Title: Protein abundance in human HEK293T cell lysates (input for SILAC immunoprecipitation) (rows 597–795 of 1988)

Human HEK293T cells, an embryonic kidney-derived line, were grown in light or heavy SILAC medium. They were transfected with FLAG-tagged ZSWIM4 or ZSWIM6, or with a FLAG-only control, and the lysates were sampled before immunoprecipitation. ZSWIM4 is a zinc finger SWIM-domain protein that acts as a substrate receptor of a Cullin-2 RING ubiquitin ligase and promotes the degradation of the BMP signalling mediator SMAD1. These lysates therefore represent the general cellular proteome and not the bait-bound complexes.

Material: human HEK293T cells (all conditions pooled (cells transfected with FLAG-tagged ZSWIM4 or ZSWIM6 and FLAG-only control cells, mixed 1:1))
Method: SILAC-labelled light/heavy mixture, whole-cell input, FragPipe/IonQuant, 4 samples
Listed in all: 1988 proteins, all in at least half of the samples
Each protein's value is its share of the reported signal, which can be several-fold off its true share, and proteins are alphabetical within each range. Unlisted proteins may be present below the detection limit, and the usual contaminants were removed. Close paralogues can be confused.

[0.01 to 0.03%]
{"Gene name": "ABRAXAS2", "Name": "BRISC complex subunit Abraxas 2"}
{"Gene name": "ACYP1", "Name": "Acylphosphatase-1"}
{"Gene name": "ADSS2", "Name": "Adenylosuccinate synthetase isozyme 2"}
{"Gene name": "AFDN", "Name": "Afadin"}
{"Gene name": "AGPS", "Name": "Alkyldihydroxyacetonephosphate synthase, peroxisomal"}
{"Gene name": "AK1", "Name": "Adenylate kinase isoenzyme 1"}
{"Gene name": "AK3", "Name": "GTP:AMP phosphotransferase AK3, mitochondrial"}
{"Gene name": "AKR1B1", "Name": "Aldo-keto reductase family 1 member B1"}
{"Gene name": "AKR1B10", "Name": "Aldo-keto reductase family 1 member B10"}
{"Gene name": "ALDH18A1", "Name": "Delta-1-pyrroline-5-carboxylate synthase"}
{"Gene name": "ASDURF", "Name": "ASNSD1 upstream open reading frame protein"}
{"Gene name": "ATAD3B", "Name": "ATPase family AAA domain-containing protein 3B"}
{"Gene name": "ATG3", "Name": "Ubiquitin-like-conjugating enzyme ATG3"}
{"Gene name": "ATP5MK", "Name": "ATP synthase F(0) complex subunit k, mitochondrial"}
{"Gene name": "BAG3", "Name": "BAG family molecular chaperone regulator 3"}
{"Gene name": "BAG6", "Name": "Large proline-rich protein BAG6"}
{"Gene name": "BASP1", "Name": "Brain acid soluble protein 1"}
{"Gene name": "BIN1", "Name": "Myc box-dependent-interacting protein 1"}
{"Gene name": "CBR1", "Name": "Carbonyl reductase [NADPH] 1"}
{"Gene name": "CBX5", "Name": "Chromobox protein homolog 5"}
{"Gene name": "CCDC12", "Name": "Coiled-coil domain-containing protein 12"}
{"Gene name": "CCDC43", "Name": "Coiled-coil domain-containing protein 43"}
{"Gene name": "CCT3", "Name": "T-complex protein 1 subunit gamma"}
{"Gene name": "CCT7", "Name": "T-complex protein 1 subunit eta"}
{"Gene name": "CD2AP", "Name": "CD2-associated protein"}
{"Gene name": "CDH2", "Name": "Cadherin-2"}
{"Gene name": "CDK12", "Name": "Cyclin-dependent kinase 12"}
{"Gene name": "CHMP2A", "Name": "Charged multivesicular body protein 2a"}
{"Gene name": "CHTOP", "Name": "Chromatin target of PRMT1 protein"}
{"Gene name": "CISD1", "Name": "CDGSH iron-sulfur domain-containing protein 1"}
{"Gene name": "CKAP5", "Name": "Cytoskeleton-associated protein 5"}
{"Gene name": "CLNS1A", "Name": "Methylosome subunit pICln"}
{"Gene name": "CNDP2", "Name": "Cytosolic non-specific dipeptidase"}
{"Gene name": "COA6", "Name": "Cytochrome c oxidase assembly factor 6 homolog"}
{"Gene name": "COPB1", "Name": "Coatomer subunit beta"}
{"Gene name": "COPE", "Name": "Coatomer subunit epsilon"}
{"Gene name": "CWC27", "Name": "Spliceosome-associated protein CWC27 homolog"}
{"Gene name": "DBR1", "Name": "Lariat debranching enzyme"}
{"Gene name": "DDX19A", "Name": "ATP-dependent RNA helicase DDX19A"}
{"Gene name": "DDX3X", "Name": "ATP-dependent RNA helicase DDX3X"}
{"Gene name": "DIAPH1", "Name": "Protein diaphanous homolog 1"}
{"Gene name": "DKC1", "Name": "H/ACA ribonucleoprotein complex subunit DKC1"}
{"Gene name": "DLST", "Name": "Dihydrolipoyllysine-residue succinyltransferase component of 2-oxoglutarate dehydrogenase complex, mitochondrial"}
{"Gene name": "DNAJC2", "Name": "DnaJ homolog subfamily C member 2"}
{"Gene name": "DNMT1", "Name": "DNA (cytosine-5)-methyltransferase 1"}
{"Gene name": "DYNC1H1", "Name": "Cytoplasmic dynein 1 heavy chain 1"}
{"Gene name": "EDC4", "Name": "Enhancer of mRNA-decapping protein 4"}
{"Gene name": "EIF1AY", "Name": "Eukaryotic translation initiation factor 1A, Y-chromosomal"}
{"Gene name": "EIF3C", "Name": "Eukaryotic translation initiation factor 3 subunit C"}
{"Gene name": "EIF4G2", "Name": "Eukaryotic translation initiation factor 4 gamma 2"}
{"Gene name": "ELAVL1", "Name": "ELAV-like protein 1"}
{"Gene name": "ERLIN2", "Name": "Erlin-2"}
{"Gene name": "EXOSC10", "Name": "Exosome complex component 10"}
{"Gene name": "FASN", "Name": "Fatty acid synthase"}
{"Gene name": "FERMT2", "Name": "Fermitin family homolog 2"}
{"Gene name": "FKBP7", "Name": "Peptidyl-prolyl cis-trans isomerase FKBP7"}
{"Gene name": "G3BP1", "Name": "Ras GTPase-activating protein-binding protein 1"}
{"Gene name": "G3BP2", "Name": "Ras GTPase-activating protein-binding protein 2"}
{"Gene name": "GARS1", "Name": "Glycine--tRNA ligase"}
{"Gene name": "GATAD2B", "Name": "Transcriptional repressor p66-beta"}
{"Gene name": "GCSH", "Name": "Glycine cleavage system H protein, mitochondrial"}
{"Gene name": "GFPT2", "Name": "Glutamine--fructose-6-phosphate aminotransferase [isomerizing] 2"}
{"Gene name": "GSR", "Name": "Glutathione reductase, mitochondrial"}
{"Gene name": "GSS", "Name": "Glutathione synthetase"}
{"Gene name": "GYG1", "Name": "Glycogenin-1"}
{"Gene name": "H1-3", "Name": "Histone H1.3"}
{"Gene name": "HARS1", "Name": "Histidine--tRNA ligase, cytoplasmic"}
{"Gene name": "HDLBP", "Name": "Vigilin"}
{"Gene name": "HIRIP3", "Name": "HIRA-interacting protein 3"}
{"Gene name": "HMGB1P1", "Name": "High mobility group protein B1-like 1"}
{"Gene name": "HMGN1", "Name": "Non-histone chromosomal protein HMG-14"}
{"Gene name": "HNRNPF", "Name": "Heterogeneous nuclear ribonucleoprotein F"}
{"Gene name": "HYOU1", "Name": "Hypoxia up-regulated protein 1"}
{"Gene name": "IGF2BP3", "Name": "Insulin-like growth factor 2 mRNA-binding protein 3"}
{"Gene name": "IRF2BP2", "Name": "Interferon regulatory factor 2-binding protein 2"}
{"Gene name": "KARS1", "Name": "Lysine--tRNA ligase"}
{"Gene name": "KPNA2", "Name": "Importin subunit alpha-1"}
{"Gene name": "LAMTOR5", "Name": "Ragulator complex protein LAMTOR5"}
{"Gene name": "LARP7", "Name": "La-related protein 7"}
{"Gene name": "LGALS1", "Name": "Galectin-1"}
{"Gene name": "LLPH", "Name": "Protein LLP homolog"}
{"Gene name": "LSM12", "Name": "Protein LSM12"}
{"Gene name": "LSM14B", "Name": "Protein LSM14 homolog B"}
{"Gene name": "LSM2", "Name": "U6 snRNA-associated Sm-like protein LSm2"}
{"Gene name": "MAGED2", "Name": "Melanoma-associated antigen D2"}
{"Gene name": "MAP2K2", "Name": "Dual specificity mitogen-activated protein kinase kinase 2"}
{"Gene name": "MAPRE2", "Name": "Microtubule-associated protein RP/EB family member 2"}
{"Gene name": "MAPT", "Name": "Microtubule-associated protein tau"}
{"Gene name": "MAT2A", "Name": "S-adenosylmethionine synthase isoform type-2"}
{"Gene name": "MBD3", "Name": "Methyl-CpG-binding domain protein 3"}
{"Gene name": "MDH1", "Name": "Malate dehydrogenase, cytoplasmic"}
{"Gene name": "METAP2", "Name": "Methionine aminopeptidase 2"}
{"Gene name": "MMTAG2", "Name": "Multiple myeloma tumor-associated protein 2"}
{"Gene name": "MRE11", "Name": "Double-strand break repair protein MRE11"}
{"Gene name": "MRPL16", "Name": "Large ribosomal subunit protein uL16m"}
{"Gene name": "MRPL45", "Name": "Large ribosomal subunit protein mL45"}
{"Gene name": "MRPS22", "Name": "Small ribosomal subunit protein mS22"}
{"Gene name": "MRRF", "Name": "Ribosome-recycling factor, mitochondrial"}
{"Gene name": "MSI2", "Name": "RNA-binding protein Musashi homolog 2"}
{"Gene name": "MTHFD2", "Name": "Bifunctional methylenetetrahydrofolate dehydrogenase/cyclohydrolase, mitochondrial"}
{"Gene name": "MYCBP", "Name": "c-Myc-binding protein"}
{"Gene name": "MYDGF", "Name": "Myeloid-derived growth factor"}
{"Gene name": "MYL12B", "Name": "Myosin regulatory light chain 12B"}
{"Gene name": "NCAPH", "Name": "Condensin complex subunit 2"}
{"Gene name": "NDUFA4", "Name": "Cytochrome c oxidase subunit NDUFA4"}
{"Gene name": "NDUFA8", "Name": "NADH dehydrogenase [ubiquinone] 1 alpha subcomplex subunit 8"}
{"Gene name": "NELFE", "Name": "Negative elongation factor E"}
{"Gene name": "NFU1", "Name": "NFU1 iron-sulfur cluster scaffold homolog, mitochondrial"}
{"Gene name": "NIT2", "Name": "Omega-amidase NIT2"}
{"Gene name": "NSFL1C", "Name": "NSFL1 cofactor p47"}
{"Gene name": "NUDC", "Name": "Nuclear migration protein nudC"}
{"Gene name": "NUDT9", "Name": "ADP-ribose pyrophosphatase, mitochondrial"}
{"Gene name": "NUP153", "Name": "Nuclear pore complex protein Nup153"}
{"Gene name": "NUP62", "Name": "Nuclear pore glycoprotein p62"}
{"Gene name": "PAPOLA", "Name": "Poly(A) polymerase alpha"}
{"Gene name": "PAWR", "Name": "PRKC apoptosis WT1 regulator protein"}
{"Gene name": "PBDC1", "Name": "Protein PBDC1"}
{"Gene name": "PDCL3", "Name": "Phosducin-like protein 3"}
{"Gene name": "PEA15", "Name": "Astrocytic phosphoprotein PEA-15"}
{"Gene name": "PGLS", "Name": "6-phosphogluconolactonase"}
{"Gene name": "PITRM1", "Name": "Presequence protease, mitochondrial"}
{"Gene name": "PLIN2", "Name": "Perilipin-2"}
{"Gene name": "PPIL1", "Name": "Peptidyl-prolyl cis-trans isomerase-like 1"}
{"Gene name": "PPIL4", "Name": "Peptidyl-prolyl cis-trans isomerase-like 4"}
{"Gene name": "PPP2R5D", "Name": "Serine/threonine-protein phosphatase 2A 56 kDa regulatory subunit delta isoform"}
{"Gene name": "PPP4R2", "Name": "Serine/threonine-protein phosphatase 4 regulatory subunit 2"}
{"Gene name": "PQBP1", "Name": "Polyglutamine-binding protein 1"}
{"Gene name": "PRDX2", "Name": "Peroxiredoxin-2"}
{"Gene name": "PRP4K", "Name": "Serine/threonine-protein kinase PRP4 homolog"}
{"Gene name": "PRPF3", "Name": "U4/U6 small nuclear ribonucleoprotein Prp3"}
{"Gene name": "PRPF6", "Name": "Pre-mRNA-processing factor 6"}
{"Gene name": "PSMC2", "Name": "26S proteasome regulatory subunit 7"}
{"Gene name": "PSMC3", "Name": "26S proteasome regulatory subunit 6A"}
{"Gene name": "PSMD11", "Name": "26S proteasome non-ATPase regulatory subunit 11"}
{"Gene name": "PSMF1", "Name": "Proteasome inhibitor PI31 subunit"}
{"Gene name": "RAB11FIP1", "Name": "Rab11 family-interacting protein 1"}
{"Gene name": "RAB2A", "Name": "Ras-related protein Rab-2A"}
{"Gene name": "RBBP6", "Name": "E3 ubiquitin-protein ligase RBBP6"}
{"Gene name": "RBX1", "Name": "E3 ubiquitin-protein ligase RBX1"}
{"Gene name": "RCN2", "Name": "Reticulocalbin-2"}
{"Gene name": "REXO2", "Name": "Oligoribonuclease, mitochondrial"}
{"Gene name": "RHOA", "Name": "Transforming protein RhoA"}
{"Gene name": "RNASEH2B", "Name": "Ribonuclease H2 subunit B"}
{"Gene name": "RNF20", "Name": "E3 ubiquitin-protein ligase BRE1A"}
{"Gene name": "RNF214", "Name": "RING finger protein 214"}
{"Gene name": "RNPEP", "Name": "Aminopeptidase B"}
{"Gene name": "RPAP3", "Name": "RNA polymerase II-associated protein 3"}
{"Gene name": "RPL13A", "Name": "Large ribosomal subunit protein uL13"}
{"Gene name": "RPL31", "Name": "Large ribosomal subunit protein eL31"}
{"Gene name": "RPL36", "Name": "Large ribosomal subunit protein eL36"}
{"Gene name": "RPS18", "Name": "Small ribosomal subunit protein uS13"}
{"Gene name": "RRP15", "Name": "RRP15-like protein"}
{"Gene name": "RTF1", "Name": "RNA polymerase-associated protein RTF1 homolog"}
{"Gene name": "S100A4", "Name": "Protein S100-A4"}
{"Gene name": "SAE1", "Name": "SUMO-activating enzyme subunit 1"}
{"Gene name": "SARS1", "Name": "Serine--tRNA ligase, cytoplasmic"}
{"Gene name": "SCP2", "Name": "Sterol carrier protein 2"}
{"Gene name": "SEPHS1", "Name": "Selenide, water dikinase 1"}
{"Gene name": "SEPTIN11", "Name": "Septin-11"}
{"Gene name": "SEPTIN6", "Name": "Septin-6"}
{"Gene name": "SF3A3", "Name": "Splicing factor 3A subunit 3"}
{"Gene name": "SLC3A2", "Name": "Amino acid transporter heavy chain SLC3A2"}
{"Gene name": "SMARCC1", "Name": "SWI/SNF complex subunit SMARCC1"}
{"Gene name": "SMS", "Name": "Spermine synthase"}
{"Gene name": "SNRNP27", "Name": "U4/U6.U5 small nuclear ribonucleoprotein 27 kDa protein"}
{"Gene name": "SNW1", "Name": "SNW domain-containing protein 1"}
{"Gene name": "SNX6", "Name": "Sorting nexin-6"}
{"Gene name": "SPARC", "Name": "SPARC"}
{"Gene name": "SPART", "Name": "Spartin"}
{"Gene name": "SPTAN1", "Name": "Spectrin alpha chain, non-erythrocytic 1"}
{"Gene name": "SPTBN1", "Name": "Spectrin beta chain, non-erythrocytic 1"}
{"Gene name": "SSBP1", "Name": "Single-stranded DNA-binding protein, mitochondrial"}
{"Gene name": "STAT1", "Name": "Signal transducer and activator of transcription 1-alpha/beta"}
{"Gene name": "STAU1", "Name": "Double-stranded RNA-binding protein Staufen homolog 1"}
{"Gene name": "STX7", "Name": "Syntaxin-7"}
{"Gene name": "SWAP70", "Name": "Switch-associated protein 70"}
{"Gene name": "TAB1", "Name": "TGF-beta-activated kinase 1 and MAP3K7-binding protein 1"}
{"Gene name": "TCEA1", "Name": "Transcription elongation factor A protein 1"}
{"Gene name": "TCP1", "Name": "T-complex protein 1 subunit alpha"}
{"Gene name": "TES", "Name": "Testin"}
{"Gene name": "TFRC", "Name": "Transferrin receptor protein 1"}
{"Gene name": "TOMM20", "Name": "Mitochondrial import receptor subunit TOM20 homolog"}
{"Gene name": "TOR1AIP1", "Name": "Torsin-1A-interacting protein 1"}
{"Gene name": "TPD52L2", "Name": "Tumor protein D54"}
{"Gene name": "TPM1", "Name": "Tropomyosin alpha-1 chain"}
{"Gene name": "TPR", "Name": "Nucleoprotein TPR"}
{"Gene name": "TTC4", "Name": "Tetratricopeptide repeat protein 4"}
{"Gene name": "TXNDC5", "Name": "Thioredoxin domain-containing protein 5"}
{"Gene name": "U2AF2", "Name": "Splicing factor U2AF 65 kDa subunit"}
{"Gene name": "VAPB", "Name": "Vesicle-associated membrane protein-associated protein B/C"}
{"Gene name": "VARS1", "Name": "Valine--tRNA ligase"}
{"Gene name": "VDAC3", "Name": "Non-selective voltage-gated ion channel VDAC3"}
{"Gene name": "VIM", "Name": "Vimentin"}
{"Gene name": "WASHC2A", "Name": "WASH complex subunit 2A"}
{"Gene name": "WBP11", "Name": "WW domain-binding protein 11"}
{"Gene name": "WDHD1", "Name": "WD repeat and HMG-box DNA-binding protein 1"}
{"Gene name": "YLPM1", "Name": "YLP motif-containing protein 1"}
{"Gene name": "YTHDF1", "Name": "YTH domain-containing family protein 1"}
{"Gene name": "ZNF207", "Name": "BUB3-interacting and GLEBS motif-containing protein ZNF207"}